Title: Arabidopsis thaliana rof1 rof2 double mutant versus wild-type seedlings at 22 °C

ROF1 (FKBP62) and ROF2 (FKBP65) are FK506-binding peptidyl-prolyl cis-trans isomerases that work with HSP90 in the heat stress response of plants. Whole seedlings lacking both proteins were compared with wild-type seedlings, all grown for 3 days at 22 °C without heat treatment.

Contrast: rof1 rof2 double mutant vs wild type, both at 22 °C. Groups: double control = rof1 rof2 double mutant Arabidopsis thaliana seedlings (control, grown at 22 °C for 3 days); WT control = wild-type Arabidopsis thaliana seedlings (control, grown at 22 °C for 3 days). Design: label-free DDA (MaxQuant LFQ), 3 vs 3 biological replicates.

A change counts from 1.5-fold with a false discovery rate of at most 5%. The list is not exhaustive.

Of 1963 proteins compared, 95 were higher and 136 lower in “double control” than in “WT control”.

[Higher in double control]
* SESA5 (2S seed storage protein 5)  37-fold
* ATTI2 (Defensin-like protein 193)  9.6-fold
* EM6 (Em-like protein GEA6)  8.9-fold
* PXG1 (Peroxygenase 1)  8.3-fold
* PDF1.1 (Defensin-like protein 13)  7.3-fold
* HSP70-5 (Heat shock 70 kDa protein 5)  6.2-fold
* JAL36 (Jacalin-related lectin 36)  5-fold
* ATTI7 (Defensin-like protein 192)  4.2-fold
* CRB (12S seed storage protein CRB)  4-fold
* At2g18540 (Vicilin-like seed storage protein At2g18540)  4-fold
* AT2S3 (2S seed storage protein 3)  3.9-fold
* SCPL19 (Serine carboxypeptidase-like 19)  3.8-fold
* ATS3 (Embryo-specific protein ATS3)  3.8-fold
* At2g28490 (Vicilin-like seed storage protein At2g28490)  3.7-fold
* APA2 (Aspartic proteinase A2)  3.4-fold
* UGT73B4/UGT73B5 (UDP-glycosyltransferase 73B4)  3.2-fold
* PAP85 (Vicilin-like seed storage protein At3g22640)  3.1-fold
* CRD (12S seed storage protein CRD)  2.9-fold
* GWD3 (Phosphoglucan, water dikinase, chloroplastic)  2.9-fold
* RPS21B (Small ribosomal subunit protein eS21z)  2.9-fold
* At5g12950 (Proline-tRNA ligase (DUF1680))  2.9-fold
* LTP2 (Non-specific lipid-transfer protein 2)  2.8-fold
* PRCE3 (Transmembrane protein)  2.7-fold
* UGT74E2/UGT74E1 (UDP-glycosyltransferase 74E2)  2.7-fold
* KIN2 (Stress-induced protein KIN2)  2.6-fold
* CBF5 (H/ACA ribonucleoprotein complex subunit 4)  2.6-fold
* RHM1 (Trifunctional UDP-glucose 4,6-dehydratase/UDP-4-keto-6-deoxy-D-glucose 3,5-epimerase/UDP-4-keto-L-rhamnose-reductase RHM1)  2.6-fold
* GLN1-2 (Glutamine synthetase cytosolic isozyme 1-2)  2.4-fold
* CRC (12S seed storage protein CRC)  2.4-fold
* GLT1 (Glutamate synthase 1 [NADH], chloroplastic)  2.4-fold
* ANN1 (Annexin D1)  2.4-fold
* ChlADR1 (NADPH-dependent aldehyde reductase 1, chloroplastic)  2.3-fold
* ASP2 (Aspartate aminotransferase, cytoplasmic isozyme 1)  2.3-fold
* PYRD (Dihydroorotate dehydrogenase (quinone), mitochondrial)  2.2-fold
* At1g78820 (EP1-like glycoprotein 1)  2.2-fold
* GDH1 (Glutamate dehydrogenase 1)  2.2-fold
* T2J15.11 (Dessication-related protein, putative; 70055-71849)  2.2-fold
* ATX1 (Copper transport protein ATX1)  2.2-fold
* HSP70-9 (Heat shock 70 kDa protein 9, mitochondrial)  2.1-fold
* RPN2B (26S proteasome non-ATPase regulatory subunit 1 homolog B)  2.1-fold
* GSTU17 (Glutathione S-transferase U17)  2.1-fold
* CYP73A5 (Trans-cinnamate 4-monooxygenase)  2.1-fold
* NUDT3 (Nudix hydrolase 3)  2.1-fold
* CXE13 (Probable carboxylesterase 13)  2.1-fold
* MOJ9.20 (Eukaryotic aspartyl protease family protein)  2-fold
* ICL (Isocitrate lyase)  2-fold
* THI1 (Thiamine thiazole synthase, chloroplastic)  2-fold
* ACC1 (Acetyl-CoA carboxylase 1)  2-fold
* At2g35010 (Thioredoxin O1, mitochondrial)  2-fold
* NLP3 (Omega-amidase, chloroplastic)  2-fold
* RPP2A (Large ribosomal subunit protein P2z)  1.9-fold
* At4g36700 (Vicilin-like seed storage protein At4g36700)  1.9-fold
* EIF6-2 (Eukaryotic translation initiation factor 6-2)  1.9-fold
* PDC2/PDC1 (Pyruvate decarboxylase 2)  1.9-fold
* NSP2 (Thiohydroximate-O-sulfate sulfur/sulfate-lyase (nitrile-forming) NSP2)  1.8-fold
* At5g56260 (Putative 4-hydroxy-4-methyl-2-oxoglutarate aldolase 3)  1.8-fold
* PARP3 (Protein ADP-ribosyltransferase PARP3)  1.8-fold
* HDT3 (Histone deacetylase HDT3)  1.8-fold
* At5g20160 (AT5g20160/F5O24_50)  1.8-fold
* ADNT1 (Mitochondrial adenine nucleotide transporter ADNT1)  1.8-fold
* FER (Receptor-like protein kinase FERONIA)  1.8-fold
* PROC1 (Pyrroline-5-carboxylate reductase)  1.8-fold
* F28J12.100 (Adenylosuccinate lyase)  1.7-fold
* ASN2 (Asparagine synthetase [glutamine-hydrolyzing] 2)  1.7-fold
* KCR1 (Very-long-chain 3-oxoacyl-CoA reductase 1)  1.7-fold
* NOP5-2 (Probable nucleolar protein 5-2)  1.7-fold
* CHI1 (Chalcone--flavanone isomerase 1)  1.7-fold
* At2g36580 (Pyruvate kinase)  1.7-fold
* PCK1 (Phosphoenolpyruvate carboxykinase (ATP) 1)  1.7-fold
* RPN1A (26S proteasome non-ATPase regulatory subunit 2 homolog A)  1.7-fold
* UGD3 (UDP-glucose 6-dehydrogenase 3)  1.7-fold
* SDH1-1 (Succinate dehydrogenase [ubiquinone] flavoprotein subunit 1, mitochondrial)  1.7-fold
* METK3 (S-adenosylmethionine synthase 3)  1.7-fold
* HSP70-10 (Heat shock 70 kDa protein 10, mitochondrial)  1.7-fold
* TIM9 (Mitochondrial import inner membrane translocase subunit TIM9)  1.7-fold
* At3g12800 (Peroxisomal 2,4-dienoyl-CoA reductase [(3E)-enoyl-CoA-producing])  1.6-fold
* DHQS (3-dehydroquinate synthase, chloroplastic)  1.6-fold
* At2g34700 (Pollen Ole e 1 allergen and extensin family protein)  1.6-fold
* PDX13 (Pyridoxal 5'-phosphate synthase subunit PDX1.3)  1.6-fold
* SCP2 (Sterol carrier protein 2)  1.6-fold
* ALDH2B4 (Aldehyde dehydrogenase family 2 member B4, mitochondrial)  1.6-fold
* GAPCP1 (Glyceraldehyde-3-phosphate dehydrogenase GAPCP1, chloroplastic)  1.6-fold
* RPN2 (Dolichyl-diphosphooligosaccharide--protein glycosyltransferase subunit 2)  1.6-fold
* CDC48A (Cell division control protein 48 homolog A)  1.6-fold
* CPN60B3 (Chaperonin 60 subunit beta 3, chloroplastic)  1.6-fold
* T22E16.70 (2-oxoglutarate dehydrogenase, mitochondrial)  1.5-fold
* F8J2_160 (Pyruvate kinase)  1.5-fold
* LPD1 (Dihydrolipoyl dehydrogenase 1, mitochondrial)  1.5-fold
* IBI1 (Aspartate--tRNA ligase 2, cytoplasmic)  1.5-fold
* CNX1 (Calnexin homolog 1)  1.5-fold
* FTSZ1 (Cell division protein FtsZ homolog 1, chloroplastic)  1.5-fold
* PED1 (3-ketoacyl-CoA thiolase 2, peroxisomal)  1.5-fold
* CCT4 (T-complex protein 1 subunit delta)  1.5-fold
* PBD2 (Proteasome subunit beta type-2-B)  1.5-fold
* MFP2 (Peroxisomal fatty acid beta-oxidation multifunctional protein MFP2)  1.5-fold

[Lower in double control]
* ASN1 (Asparagine synthetase [glutamine-hydrolyzing] 1)  12-fold
* GRXC1 (Glutaredoxin-C1)  10-fold
* LHCB3 (Chlorophyll a-b binding protein 3, chloroplastic)  8.6-fold
* LHCB2.1/LHCB2.2/LHCB2.4 (Chlorophyll a-b binding protein 2.1, chloroplastic)  7.1-fold
* PATL1 (Patellin-1)  5.6-fold
* F9D12.8 (F9D12.8 protein)  5.1-fold
* MRH10.13 (HAD superfamily, subfamily IIIB acid phosphatase)  4.7-fold
* XTH24 (Xyloglucan endotransglucosylase/hydrolase protein 24)  4.6-fold
* GSTU5 (Glutathione S-transferase U5)  4.4-fold
* ACO4 (1-aminocyclopropane-1-carboxylate oxidase 4)  4.3-fold
* At3g05900 (Neurofilament protein-like protein)  3.9-fold
* LHCA1 (Chlorophyll a-b binding protein 6, chloroplastic)  3.8-fold
* LHCA4 (Chlorophyll a-b binding protein 4, chloroplastic)  3.7-fold
* PIP2-2 (Aquaporin PIP2-2)  3.4-fold
* At1g30070 (Calcyclin-binding protein)  3.4-fold
* SBP2 (Selenium-binding protein 2)  3.2-fold
* BXL1 (Beta-D-xylosidase 1)  3.2-fold
* XTH4 (Xyloglucan endotransglucosylase/hydrolase protein 4)  3.1-fold
* At1g12230 (transaldolase)  3-fold
* FKBP16-3 (Peptidyl-prolyl cis-trans isomerase FKBP16-3, chloroplastic)  2.9-fold
* At5g01300 (PEBP (Phosphatidylethanolamine-binding protein) family protein)  2.8-fold
* PER71 (Peroxidase 71)  2.8-fold
* PMEI12 (Pectinesterase inhibitor 12)  2.8-fold
* EMB3003 (Dihydrolipoyllysine-residue acetyltransferase component 5 of pyruvate dehydrogenase complex, chloroplastic)  2.7-fold
* BGAL1 (Beta-galactosidase 1)  2.7-fold
* At2g30930 (Expressed protein)  2.7-fold
* CWINV1 (Beta-fructofuranosidase, insoluble isoenzyme CWINV1)  2.6-fold
* RGP3 (UDP-arabinopyranose mutase 3)  2.6-fold
* At1g73230 (Nascent polypeptide-associated complex subunit beta)  2.6-fold
* PSAE2 (Photosystem I reaction center subunit IV B, chloroplastic)  2.6-fold
* PHOT1 (Phototropin-1)  2.5-fold
* TGG1 (Myrosinase 1)  2.5-fold
* PCAP1 (Plasma membrane-associated cation-binding protein 1)  2.5-fold
* CAO (Signal recognition particle 43 kDa protein, chloroplastic)  2.4-fold
* PER69 (Peroxidase 69)  2.4-fold
* PIP2-7 (Aquaporin PIP2-7)  2.4-fold
* CINV1 (Alkaline/neutral invertase CINV1)  2.4-fold
* LHCB5 (Chlorophyll a-b binding protein CP26, chloroplastic)  2.4-fold
* HEME1 (Uroporphyrinogen decarboxylase 1, chloroplastic)  2.4-fold
* MCCA (Methylcrotonoyl-CoA carboxylase subunit alpha, mitochondrial)  2.3-fold
* ERD15 (Protein EARLY RESPONSIVE TO DEHYDRATION 15)  2.3-fold
* G6PD1 (Glucose-6-phosphate 1-dehydrogenase 1, chloroplastic)  2.3-fold
* RPL13 (Large ribosomal subunit protein uL13c)  2.3-fold
* MAP1B (Methionine aminopeptidase 1B, chloroplastic)  2.3-fold
* PER21 (Peroxidase 21)  2.3-fold
* TL29 (Thylakoid lumenal 29 kDa protein, chloroplastic)  2.2-fold
* HEXO3 (Beta-hexosaminidase 3)  2.2-fold
* CPK3 (Calcium-dependent protein kinase 3)  2.2-fold
* THF1 (Protein THYLAKOID FORMATION 1, chloroplastic)  2.2-fold
* BGLU23 (Beta-glucosidase 23)  2.2-fold
* At2g14880 (Uncharacterized protein At2g14880)  2.2-fold
* RH39 (DEAD-box ATP-dependent RNA helicase 39)  2.1-fold
* MOD1 (Enoyl-[acyl-carrier-protein] reductase [NADH], chloroplastic)  2.1-fold
* GSTL2 (Glutathione S-transferase L2, chloroplastic)  2.1-fold
* PRF2 (Profilin-2)  2.1-fold
* RPS9 (Small ribosomal subunit protein uS9c)  2.1-fold
* APXT (L-ascorbate peroxidase T, chloroplastic)  2.1-fold
* GLN2 (Glutamine synthetase, chloroplastic/mitochondrial)  2-fold
* LHB1B1 (Chlorophyll a-b binding protein, chloroplastic)  2-fold
* At2g37660 (Uncharacterized protein At2g37660, chloroplastic)  2-fold
* GDH2 (Glutamate dehydrogenase 2)  2-fold
* At2g26340 (Expressed protein)  2-fold
* RPL17 (Large ribosomal subunit protein bL17c)  2-fold
* PSBQ1 (Oxygen-evolving enhancer protein 3-1, chloroplastic)  2-fold
* FAP1 (Fatty-acid-binding protein 1)  2-fold
* At1g60710 (Probable aldo-keto reductase 4)  2-fold
* At1g29660 (GDSL esterase/lipase At1g29660)  1.9-fold
* LHCA3 (Photosystem I chlorophyll a/b-binding protein 3-1, chloroplastic)  1.9-fold
* PSA3 (Photosystem I assembly factor PSA3, chloroplastic)  1.9-fold
* MTG13.11 (Low-density receptor-like protein)  1.9-fold
* NUCL1 (Nucleolin 1)  1.9-fold
* RPL4 (Large ribosomal subunit protein uL4c)  1.9-fold
* PPL1 (PsbP-like protein 1, chloroplastic)  1.9-fold
* ADH1 (Alcohol dehydrogenase class-P)  1.9-fold
* FKBP13 (Peptidyl-prolyl cis-trans isomerase FKBP13, chloroplastic)  1.9-fold
* TCTP1 (Translationally-controlled tumor protein 1)  1.9-fold
* RFS6 (Probable galactinol--sucrose galactosyltransferase 6)  1.9-fold
* BFRUCT3 (Acid beta-fructofuranosidase 3, vacuolar)  1.9-fold
* TL17 (Thylakoid lumenal 17.4 kDa protein, chloroplastic)  1.9-fold
* CPN10-2 (10 kDa chaperonin 2, chloroplastic)  1.8-fold
* At5g24490 (30S ribosomal protein)  1.8-fold
* DVR (Divinyl chlorophyllide a 8-vinyl-reductase, chloroplastic)  1.8-fold
* LHCB4.2 (Chlorophyll a-b binding protein CP29.2, chloroplastic)  1.8-fold
* RCCR (Red chlorophyll catabolite reductase, chloroplastic)  1.8-fold
* At2g27680 (At2g27680/F15K20.22)  1.8-fold
* AMC4 (Metacaspase-4)  1.8-fold
* IQD32 (Protein IQ-DOMAIN 32)  1.8-fold
* At1g54780 (UPF0603 protein At1g54780, chloroplastic)  1.8-fold
* ACR11 (ACT domain-containing protein ACR11)  1.8-fold
* EMB86 (Alanine--tRNA ligase, chloroplastic/mitochondrial)  1.8-fold
* AOR (NADPH-dependent alkenal/one oxidoreductase, chloroplastic)  1.8-fold
* RD21A (Cysteine proteinase RD21A)  1.8-fold
* FER1 (Ferritin-1, chloroplastic)  1.8-fold
* Lhcb6 (Chlorophyll a-b binding protein, chloroplastic)  1.7-fold
* CAT3 (Catalase-3)  1.7-fold
* FLA2 (Fasciclin-like arabinogalactan protein 2)  1.7-fold
* At1g66430 (Probable fructokinase-6, chloroplastic)  1.7-fold
* YCF54 (Protein YCF54, chloroplastic)  1.7-fold
* HSBP (Heat shock factor-binding protein)  1.7-fold
* PRXQ (Peroxiredoxin Q, chloroplastic)  1.7-fold
* At5g16400 (Thioredoxin F2, chloroplastic)  1.7-fold
* KAS1 (3-oxoacyl-[acyl-carrier-protein] synthase I, chloroplastic)  1.7-fold
* RPL10 (Large ribosomal subunit protein uL10c)  1.7-fold
* At3g15360 (Thioredoxin M4, chloroplastic)  1.7-fold
* PER45 (Peroxidase 45)  1.6-fold
* At5g13450 (ATP synthase subunit O, mitochondrial)  1.6-fold
* STIC2 (Nucleoid-associated protein At2g24020, chloroplastic)  1.6-fold
* RPL24 (Large ribosomal subunit protein uL24c)  1.6-fold
* FQR1 (NAD(P)H dehydrogenase (quinone) FQR1)  1.6-fold
* CAC3 (Acetyl-coenzyme A carboxylase carboxyl transferase subunit alpha, chloroplastic)  1.6-fold
* GLYK (D-glycerate 3-kinase, chloroplastic)  1.6-fold
* At2g10940 (At2g10940/F15K19.1)  1.5-fold
* PATL2 (Patellin-2)  1.5-fold
* RD2 (Adenine nucleotide alpha hydrolases-like superfamily protein)  1.5-fold
* PPA6 (Soluble inorganic pyrophosphatase 6, chloroplastic)  1.5-fold
* RPL35A (Large ribosomal subunit protein uL29z)  1.5-fold

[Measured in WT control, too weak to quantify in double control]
* JAL33 (Jacalin-related lectin 33)  3/3 replicates
* FKBP62 (Peptidyl-prolyl cis-trans isomerase FKBP62)  3/3 replicates
* LEA (Probable dehydrin LEA)  3/3 replicates
* At5g42850 (Thioredoxin-like protein Clot)  3/3 replicates
* PME36 (Probable pectinesterase/pectinesterase inhibitor 36)  3/3 replicates
* RPL31B/RPL31A/RPL31C (Large ribosomal subunit protein eL31y)  3/3 replicates
* T23J7.130 (Aldose 1-epimerase)  3/3 replicates
* F28N24.20 (Putative cysteine proteinase)  3/3 replicates
* At1g58270 (Expressed protein)  3/3 replicates
* F18L15.150  3/3 replicates
* RAD23D (Ubiquitin receptor RAD23d)  3/3 replicates
* MTE17.12 (Bifunctional inhibitor/lipid-transfer protein/seed storage 2S albumin superfamily protein)  3/3 replicates
* EMB3147 (EMBRYO DEFECTIVE 3147)  3/3 replicates
* RPP2D (Large ribosomal subunit protein P2w)  3/3 replicates
* EXL2/EXL4 (Protein EXORDIUM-like 2)  3/3 replicates
* VHA-G2 (V-type proton ATPase subunit G2)  3/3 replicates
* LTD (Protein LHCP TRANSLOCATION DEFECT)  3/3 replicates
* BCAT2 (Branched-chain-amino-acid aminotransferase 2, chloroplastic)  3/3 replicates
* At5g53140 (Probable protein phosphatase 2C 76)  3/3 replicates
* RGGA (RGG repeats nuclear RNA binding protein A)  3/3 replicates

FKBP62, the ROF1 protein, was detected only in wild type. Many seed storage and embryo proteins are higher in the double mutant, including cruciferins, 2S albumins and vicilin-like proteins, while light-harvesting chlorophyll a/b-binding proteins and Patellin-1 are lower. In 3-day-old seedlings, leftover seed reserves depend on how far germination has progressed and on the seed batch, so these differences may reflect developmental timing rather than a direct effect of the missing proteins.